# Homo sapiens PCDHB16 (Protocadherin beta-16)

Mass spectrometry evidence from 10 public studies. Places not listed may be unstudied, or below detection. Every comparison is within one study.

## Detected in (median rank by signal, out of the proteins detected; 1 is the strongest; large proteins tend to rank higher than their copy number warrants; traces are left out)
  WM239A cells	no. 3400 of 7200 (1 study)
  Ewing sarcoma cells	no. 3800 of 7300 (1 study)
  1BR3-hTERT cells	no. 4500 of 7400 (1 study)
  SK-N-BE(2) cells	no. 4700 of 7600 (1 study)

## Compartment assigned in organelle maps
  plasma membrane	iNeurons

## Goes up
  H9 human embryonic stem cells differentiating into induced neurons by NGN2 induction | day 1 vs day 0 of neuronal differentiation | 1.6× (n=2)
  H9 human embryonic stem cells differentiating into induced neurons by NGN2 induction | day 4 vs day 0 of neuronal differentiation | 1.3× (n=2)
  H9 human embryonic stem cells differentiating into induced neurons by NGN2 induction | day 6 vs day 0 of neuronal differentiation | 1.7× (n=2)
  H9 human embryonic stem cells differentiating into induced neurons by NGN2 induction | day 12 vs day 0 of neuronal differentiation | 2.9× (n=2); this study has 2 more such comparisons
  human KOLF2.1J iPSCs differentiated into neurons in culture | day 3 of neuronal differentiation vs undifferentiated iPSCs | 2.5× (n=5)
  human KOLF2.1J iPSCs differentiated into neurons in culture | day 7 of neuronal differentiation vs undifferentiated iPSCs | 5.6× (n=5)
  human KOLF2.1J iPSCs differentiated into neurons in culture | day 10 of neuronal differentiation vs undifferentiated iPSCs | 5.3× (n=5)
  human KOLF2.1J iPSCs differentiated into neurons in culture | day 14 of neuronal differentiation vs undifferentiated iPSCs | 6.7× (n=5); this study has 2 more such comparisons
  human SK-N-BE2 neuroblastoma cells expressing Cas9 | MPP8 knockout vs non-targeting control | 1.7× (n=3)

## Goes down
  human hiPSC-derived Ngn2-induced neurons vs human hiPSCs | Ngn2-induced neurons (18 days) vs hiPSCs | 2.7× (n=2)
  H9 human embryonic stem cells differentiating into induced neurons by NGN2 induction | day 2 vs day 0 of neuronal differentiation | 1.3× (n=2)
  serum-free culture medium of human MDA-MB-231 breast cancer cells | palbociclib (7 days) vs DMSO | 2.3× (n=3)